Effect of the DHODH inhibitor BAY 2402234 on metabolites of empty-vector HOG oligodendroglioma cells (HILIC positive mode)

BAY 2402234 blocks dihydroorotate dehydrogenase, a step in de novo pyrimidine nucleotide synthesis. HOG human oligodendroglioma cells carrying only an empty vector were exposed to 10 nM of the drug or to DMSO for 24 hours. Polar metabolites were then measured by HILIC mass spectrometry in positive ion mode.

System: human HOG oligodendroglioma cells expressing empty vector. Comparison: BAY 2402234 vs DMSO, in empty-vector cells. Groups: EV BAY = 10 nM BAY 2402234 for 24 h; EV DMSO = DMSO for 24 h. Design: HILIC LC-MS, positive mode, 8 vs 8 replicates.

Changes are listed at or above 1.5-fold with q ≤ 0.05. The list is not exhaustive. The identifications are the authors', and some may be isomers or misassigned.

Of 189 compounds compared, 12 were higher and 12 lower in “EV BAY” than in “EV DMSO”.

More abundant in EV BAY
compound	factor	consistent replicates
N-Acetylneuraminic acid	14-fold	8/8
Phosphoserine	8.4-fold	8/8
Phosphoethanolamine	7.8-fold	8/8
Deoxyadenosine	5.6-fold	8/8
CAR 12:0	2.7-fold	8/8
Hypoxanthine	2.5-fold	8/8
CAR 14:0	2.4-fold	8/8
N6,N6,N6-Trimethyllysine	1.7-fold	8/8
CAR 8:0	1.7-fold	8/8
CAR 6:0	1.6-fold	8/8
PE 40:7	1.6-fold	8/8
S-Acetylthioethanolamine	1.6-fold	8/8

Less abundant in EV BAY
molecule	factor	consistent replicates
CAR 5:0	2.5-fold	8/8
CAR 5:0;OH	2.4-fold	8/8
O-Acetylserine	2.3-fold	8/8
Carnitine	2.3-fold	8/8
Aminoadipic acid	2.3-fold	8/8
CAR 3:0	2.3-fold	8/8
Glucose 1-phosphate	2-fold	8/8
Pipecolic acid	1.8-fold	8/8
6-Phosphogluconolactone	1.7-fold	8/8
Met-Leu	1.6-fold	8/8
Glutamic acid	1.6-fold	8/8
Imidazoleacetic acid	1.5-fold	8/8

N-acetylneuraminic acid rises about 14-fold and phosphoethanolamine about 8-fold; both need CTP to be activated into CMP-sialic acid and CDP-ethanolamine. This is consistent with a drop in pyrimidine nucleotides. Phosphoserine, deoxyadenosine and hypoxanthine also increase, while free carnitine and short-chain acylcarnitines fall by roughly 2-fold.